CD48, CD48 antigen in Homo sapiens

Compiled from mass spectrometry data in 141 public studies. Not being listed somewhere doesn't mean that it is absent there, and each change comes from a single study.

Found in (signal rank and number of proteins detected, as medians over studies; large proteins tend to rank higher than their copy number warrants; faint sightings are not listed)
• NCI-H929 cells | #240 of 8500 (1 study)
• hCMEC/D3 cells | #320 of 3200 (1 study)
• AMO-1 cells | #400 of 3900 (2 studies, 370 to 420)
• MM.1S cells | #490 of 5400 (7 studies, 320 to 2000)
• HMy2.C1R cells | #600 of 7700 (1 study)
• T2 cells | #630 of 4700 (1 study)
• CD4+CCR6+ T cells | #690 of 5000 (1 study)
• CD4+ T cells | #880 of 7700 (3 studies, 690 to 1100)
• CD8+ CAR-T cells | #830 of 6400 (1 study)
• T cells | #670 of 3900 (6 studies, 640 to 900)
• OPM-2 cells | #990 of 8100 (1 study)
• CD8+ T cell clones | #610 of 2800 (1 study)
• SD-1 cells | #900 of 5700 (1 study)
• SeAx cells | #710 of 3500 (1 study)
• naive B cells | #740 of 3300 (2 studies, 410 to 1100)
• CD8+ T cells | #650 of 2400 (4 studies, 530 to 1200)
• OSU-CLL cells | #400 of 840 (1 study)
• peripheral blood mononuclear cells | #1200 of 5900 (5 studies, 1100 to 1700)
• monocyte-derived macrophages | #1200 of 5700 (5 studies, 470 to 2800)
• intermediate monocytes | #1100 of 4100 (1 study)
• tonsil | #1200 of 5000 (1 study)
• CD4+ CAR-T cells | #1300 of 5100 (1 study)
• memory T cells | #1400 of 5500 (1 study)
• lymphoblastoid cells | #1200 of 3600 (2 studies, 720 to 1700)
• naive T cells | #1500 of 5400 (1 study)
• umbilical cord blood | #940 of 2200 (1 study)
• macrophages | #1300 of 3900 (1 study)
• vertebra | #1700 of 5700 (1 study)
• chronic lymphocytic leukemia cells | #1500 of 3800 (3 studies, 1100 to 2000)
• activated CD4+ T cells | #1500 of 3400 (1 study)
• bone marrow plasma cells | #1800 of 4900 (2 studies, 1200 to 2500)
• PL-21 cells | #2000 of 5700 (1 study)
• CD3+ T cells | #1500 of 3100 (1 study)
• monocytes | #1500 of 2900 (4 studies, 1100 to 1700)
• induced regulatory T cells | #1600 of 3500 (1 study)
• neutrophils | #1500 of 2800 (4 studies, 650 to 2500)
• skull | #2000 of 5100 (1 study)
• LP-1 cells | #2600 of 8100 (1 study)
• thymus | #1600 of 3100 (1 study)
• blood neutrophils | #1800 of 3900 (8 studies, middle half 1700 to 2100)
• JeKo-1 cells | #2200 of 5500 (1 study)
• lung tumor | #2500 of 6800 (2 studies, 1200 to 3800)
• lymphoma cell lines | #2900 of 9100 (1 study)
• bronchoalveolar lavage fluid | #2100 of 4600 (1 study)
• regulatory T cells | #1700 of 3100 (1 study)
• kidney | #1700 of 2900 (1 study)
• iPSC-derived microglia | #2600 of 6700 (2 studies, 2200 to 2900)
• conventional CD4+ T cells | #1800 of 3000 (1 study)
• OCI-AML5 cells | #2600 of 5900 (1 study)
• circulating osteoprogenitor cells | #1800 of 2900 (1 study)
• monocytes (Homo sapiens with Zika virus) | #1800 of 2800 (1 study)
• MOLT-16 cells | #2100 of 3400 (1 study)
• iPSC-derived macrophages | #3500 of 9100 (1 study)
• low-density neutrophils | #2200 of 3200 (1 study)
• colon mucosa | #2600 of 4600 (2 studies, 2500 to 2700)
• Burkitt lymphoma tumor | #2700 of 4900 (1 study)
• MUTZ-3 cells | #2600 of 4200 (1 study)
• mobilized peripheral blood CD34+ cells | #3800 of 8300 (1 study)
• B cells | #2700 of 4400 (2 studies, 1000 to 4500)
• pleura | #3100 of 5500 (1 study)
• bile duct | #2900 of 4600 (1 study)
• pancreatic tumor | #3700 of 7600 (1 study)
• Jurkat cells | #3700 of 7500 (9 studies, middle half 2100 to 4000)
• RS4;11 cells | #3300 of 5800 (1 study)
• OCI-Ly1 cells | #3900 of 7900 (1 study)
• liver | #3100 of 4600 (1 study)
• jejunal mucosa | #3700 of 6400 (1 study)
• colorectal tumor | #4600 of 10000 (1 study)
• KG-1 cells | #3700 of 6000 (1 study)
• AML cells | #3700 of 6000 (1 study)
• U937 cells | #4100 of 7300 (1 study)
• peripheral blood AML blasts | #3700 of 5500 (1 study)
• colon | #3800 of 5800 (2 studies, 3300 to 4300)
• MOLT-4 cells | #4000 of 6100 (1 study)
• CD34+ hematopoietic stem/progenitor cells | #4200 of 7000 (1 study)
• microglia | #4300 of 7200 (1 study)
• KBM-7 cells | #4500 of 7500 (1 study)
• NALM-6 cells | #4700 of 8100 (1 study)
• thoracic aorta | #4300 of 6800 (1 study)
• RC-K8 cells | #5000 of 7800 (1 study)
• TEX cells | #4700 of 6800 (1 study)
• head and neck squamous cell carcinoma tumor | #5700 of 9200 (1 study)

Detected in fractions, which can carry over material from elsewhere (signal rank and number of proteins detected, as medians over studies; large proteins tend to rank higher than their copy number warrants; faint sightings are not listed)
• L363 cells, cell surface | #6 of 3000 (1 study)
• AMO-1 cells, cell surface | #7 of 2600 (3 studies, 6 to 12)
• MM.1S cells, cell surface | #9 of 2900 (1 study)
• myeloma plasma cells, cell surface | #11 of 2000 (1 study)
• myeloma cell lines, cell surface | #8 of 850 (1 study)
• ARH-77 cells, cell surface | #16 of 2500 (1 study)
• plasma cells, cell surface | #25 of 3500 (1 study)
• EBV B lymphoblastoid cells, cell surface | #27 of 2700 (1 study)
• NALM-6 cells, SMA-resistant membranes | #15 of 580 (1 study)
• Jurkat cells, SMA-resistant membranes | #26 of 1500 (1 study)
• CD138+ myeloma plasma cells, cell surface | #16 of 510 (1 study)
• P493-6 cells, membranes | #64 of 2700 (1 study)
• B cells, cell surface (Homo sapiens with Human gammaherpesvirus 4) | #26 of 410 (1 study)
• HL-60 cells, SMA-resistant membranes | #59 of 1400 (1 study)
• BJAB cells, cell surface | #50 of 940 (1 study)
• monocytes, cell surface | #42 of 500 (1 study)
• BEL-1 cells, cell surface | #96 of 2300 (1 study)
• B cells, cell surface | #45 of 380 (1 study)
• RS4;11 cells, cell surface | #130 of 2600 (1 study)
• natural killer cells, extracellular vesicles | #68 of 700 (1 study)
• regulatory T cells, extracellular vesicles | #87 of 840 (1 study)
• B-ALL cell lines, cell surface | #83 of 750 (1 study)
• TOM-1 cells, cell surface | #160 of 2300 (1 study)
• CD4+ T cells, extracellular vesicles | #110 of 1000 (1 study)
• CD4+ T cells, cell surface | #83 of 420 (1 study)
• KE-37 cells, centrosomes | #230 of 3000 (1 study)
• CD8+ T cells, extracellular vesicles | #120 of 580 (1 study)
• CD14+ monocytes, cell surface | #130 of 500 (1 study)
• KOPN-8 cells, cell surface | #270 of 2100 (1 study)
• primary NK cells, extracellular vesicles | #240 of 1700 (1 study)
• A3.01 cells, extracellular vesicles | #180 of 770 (1 study)
• KG-1a cells, SMA-resistant membranes | #340 of 2700 (1 study)
• Jurkat cells, extracellular vesicles | #510 of 3600 (1 study)
• PLB-985 cells, extracellular vesicles | #350 of 1500 (1 study)
• PLB-985 cells, extracellular vesicles (Homo sapiens with Aspergillus fumigatus) | #390 of 1500 (1 study)
• RPMI 8226 cells, cell surface | #630 of 2900 (2 studies, 360 to 890)
• ascites, extracellular vesicles | #850 of 2900 (1 study)

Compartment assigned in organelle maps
• mitochondrion (UniProt gives cell membrane and membrane raft) | NCI-H1568 cells

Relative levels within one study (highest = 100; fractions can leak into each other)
• haematopoietic and lymphoid cancer cell lines 100, thyroid cancer cells 3, biliary tract cancer cell lines 3, bone cancer cell lines 3, down to pleura cancer cell lines 1
• EBV B lymphoblastoid cells cell surface 100, BEL-1 cells cell surface 26, TOM-1 cells cell surface 20, RS4;11 cells cell surface 19, down to SEM cells cell surface 1
• SD-1 cells 100, PL-21 cells 31, OCI-AML5 cells 21, RS4;11 cells 12, down to Mono-Mac-6 cells 1
• TALL-104 cells 100, COG-LL-356h cells 87, CCRF-SB cells 81, MN-60 cells 43, down to SUP-B15 cells 5
• Jurkat cells 100, CAL-33 cells 2, HEK293T cells 2
• vertebra 100, skull 94, pelvis 37
• MM.1S cells extracellular vesicles 100, U266 cells extracellular vesicles 52, H929 cells extracellular vesicles 15

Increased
• primary B cells isolated from human peripheral blood and cultured | EBV infection (2 days) vs uninfected | 1.4× (n=3)
• primary B cells isolated from human peripheral blood and cultured | EBV infection (4 days) vs uninfected | 1.7× (n=3)
• primary B cells isolated from human peripheral blood and cultured | EBV infection (7 days) vs uninfected | 1.7× (n=3)
• primary B cells isolated from human peripheral blood and cultured | EBV infection (14 days) vs uninfected | 2.3× (n=3)
• primary B cells isolated from human peripheral blood and cultured | EBV infection (28 days) vs uninfected | 2.9× (n=3)
• purified blood neutrophil granulocytes from humans | leukocyte adhesion deficiency vs healthy | 1.8× (n=3)
• large extracellular vesicles isolated from blood plasma of healthy adults | 7 days storage vs immediate processing, citrate tube | 9.2× (n=3)
• primary chronic lymphocytic leukemia B cells from peripheral blood of patients, cultured ex vivo | 96 h after BCR stimulation vs before stimulation | 2.1× (n=6)
• human HL-60 clone 15 cells | sodium butyrate plus IL-5 (5 days) vs undifferentiated | quantified only in Butyrate + IL-5 (n=4)
• human iPSC-derived macrophages (KOLF2 line) differentiated in culture | LPS (6 h) vs unstimulated | 1.9× (n=3)
• human iPSC-derived macrophages (KOLF2 line) differentiated in culture | LPS (24 h) vs unstimulated | 3.6× (n=3)
• human JeKo-1 mantle cell lymphoma cells with CRISPR activation | CTL019 CAR-T cells (3 days) vs no CAR-T cells, non-targeting control | 1.6× (n=3)
• human OCI-Ly18 diffuse large B cell lymphoma cells | DOT1L inhibitor plus EZH2 inhibitor vs DMSO | quantified only in Combination (n=4)

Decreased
• chromatin fraction of human BLaER1 cells | 24 h after induction vs uninduced, both DMSO vehicle | 2× (n=3)
• colon tissue from colorectal cancer patients | colorectal cancer tumor vs adjacent normal tissue | 2.2× (n=45)
• human macrophages cultured on type I collagen | M2a vs M1 polarization, both in 2D culture | 5× (n=2)
• human macrophages cultured on type I collagen | M2a vs M1 polarization, both in 3D collagen gel | 10× (n=2)
• human MOLM-14 acute myeloid leukemia cells | 100 nM crenolanib vs DMSO control | 1.3× (n=3)
• human MOLM-14 acute myeloid leukemia cells | crenolanib plus HPI-1 combination vs DMSO control | 1.3× (n=3)
• primary human monocyte-derived macrophages differentiated in vitro from blood CD14+ monocytes | M2a (M-CSF, then IL-4 and IL-13) vs M1 (GM-CSF, then LPS and IFN-γ) | 6.4× (n=4)
• primary human monocyte-derived macrophages differentiated in vitro from blood CD14+ monocytes | M2c (M-CSF, then IL-10) vs M1 (GM-CSF, then LPS and IFN-γ) | 5.3× (n=4)
• extracellular vesicles from human U266 multiple myeloma cells vs extracellular vesicles from human MM.1s multiple myeloma cells | U266 EVs vs MM.1s EVs | 1.9× (n=3)

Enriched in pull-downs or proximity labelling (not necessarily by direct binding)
• anti-mesothelin immunoprecipitates from human NOMO-1 acute myeloid leukemia cells | MSLN immunoprecipitation in wild-type vs MSLN knockout cells | 18× (n=5)

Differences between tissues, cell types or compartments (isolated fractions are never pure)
• Homo sapiens CD4+ T cells | membrane/organelle fraction vs cytosol, resting cells | 3× higher (n=3)
• Homo sapiens | CD8+ T cells vs B cells | 2× higher (n=4)
• extracellular vesicles from conditioned medium of human Jurkat cells | 100,000 g pellet vs 10,000 g pellet | 2.8× higher (n=3)
• Homo sapiens | low-density vs normal-density neutrophils, both from G-CSF-treated donors | 4.6× lower (n=6)
• Homo sapiens | monocytes vs CD8+ T cells | 1.8× lower (n=4)
• Homo sapiens cell surface | RS4;11 B-ALL cells vs EBV B lymphoblastoid cells | 5.1× lower (n=3)
• Homo sapiens | skull vs pelvis | 2.3× higher (n=15)